NARS (Asparagine--tRNA ligase), Gallus gallus [A0A1D5PBC6]

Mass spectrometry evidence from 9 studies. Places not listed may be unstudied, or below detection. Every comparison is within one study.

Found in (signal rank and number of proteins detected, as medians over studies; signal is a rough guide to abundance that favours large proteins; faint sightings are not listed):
DT40 cells [#490 of 5100 (2 studies, 360 to 630)]
brain [#620 of 6300 (1 study)]
midbrain [#630 of 5800 (1 study)]
bursa of Fabricius (Gallus gallus with Reticuloendotheliosis virus) [#920 of 5600 (1 study)]
liver [#770 of 3300 (2 studies, 670 to 870)]
skeletal muscle [#530 of 1000 (1 study)]
embryonic fibroblasts [#1400 of 2300 (1 study)]

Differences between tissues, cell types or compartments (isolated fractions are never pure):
migrasomes (collagen) vs cell body — Gallus gallus embryo cells — 1.6x lower (n=3)
migrasomes (trypsin) vs cell body — Gallus gallus embryo cells — 1.9x lower (n=2)